# Arabidopsis thaliana At1g12570 (At1g12570) [AT1G12570]

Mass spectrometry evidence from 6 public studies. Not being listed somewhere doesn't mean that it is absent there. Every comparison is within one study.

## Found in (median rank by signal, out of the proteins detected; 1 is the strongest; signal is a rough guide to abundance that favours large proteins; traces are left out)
leaf trichomes	no. 150 of 940 (1 study)
mature pollen	no. 420 of 3700 (1 study)
whole plant	no. 2500 of 10000 (1 study)
leaf	no. 1600 of 3600 (2 studies, 1100 to 2000)

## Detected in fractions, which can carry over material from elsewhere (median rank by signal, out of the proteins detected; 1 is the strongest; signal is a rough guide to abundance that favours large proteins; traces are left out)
leaf, cell wall	no. 620 of 2300 (1 study)